## HADH – Hydroxyacyl-CoA dehydrogenase, Chlorocebus sabaeus

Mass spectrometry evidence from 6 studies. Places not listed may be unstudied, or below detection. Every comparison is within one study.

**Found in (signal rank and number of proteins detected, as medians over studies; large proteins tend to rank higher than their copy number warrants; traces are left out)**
COS-7 cells — no. 1100 of 7900 (1 study)
Vero E6 cells (Chlorocebus sabaeus with Severe acute respiratory syndrome coronavirus 2) — no. 850 of 4300 (5 studies, 180 to 1700)
Vero E6 cells — no. 1500 of 5100 (2 studies, 1400 to 1600)